**sec-61.b Protein transport protein Sec61 subunit beta in Caenorhabditis elegans [Q95XS2]**

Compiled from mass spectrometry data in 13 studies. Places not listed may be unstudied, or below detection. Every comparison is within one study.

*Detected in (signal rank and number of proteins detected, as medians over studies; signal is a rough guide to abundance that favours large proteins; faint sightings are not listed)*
- whole organism	rank 260 of 5100 (3 studies, 240 to 970)
- intestine	rank 280 of 2100 (1 study)
- whole animal	rank 750 of 5000 (3 studies, 480 to 1600)
- adult worm	rank 570 of 2100 (1 study)
- gonad	rank 660 of 2500 (1 study)
- L4 larva	rank 790 of 1700 (1 study)
- whole worm	rank 760 of 1400 (1 study)
- young adult	rank 1700 of 4900 (1 study)

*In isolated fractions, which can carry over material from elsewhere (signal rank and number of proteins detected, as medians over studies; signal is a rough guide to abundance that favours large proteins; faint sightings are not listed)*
- whole animal, polysomes	rank 340 of 2900 (1 study)
- whole-animal lysate, insoluble fraction	rank 600 of 2700 (1 study)

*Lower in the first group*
- single whole adult Caenorhabditis elegans worms | adult day 10 vs adult day 1 | 3.1-fold (n=10)
- single whole adult Caenorhabditis elegans worms | adult day 5 vs adult day 1 | 2-fold (n=11)
- insoluble protein aggregates from Caenorhabditis elegans | day 6 vs day 0, wild type | 1.8-fold (n=3)
- insoluble fraction of lysate from non-synchronized hsp-17 deletion Caenorhabditis elegans heated at 37 °C | added Sip1 vs no added chaperone | 2.5-fold (n=4)
- whole 4-day-old adult Caenorhabditis elegans EG1285 unc-47p::GFP GABAergic reporter worms | 200 µg/mL silica nanoparticles vs water mock control | 1.6-fold (n=6)

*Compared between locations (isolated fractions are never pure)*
- Caenorhabditis elegans | gonad vs intestine, single-worm tissue | 3.9-fold lower (n=6)
- Caenorhabditis elegans | gonad vs intestine, tissue pooled from five worms | 5.5-fold lower (n=4)
- Caenorhabditis elegans | gonad vs intestine | 13-fold lower (n=3)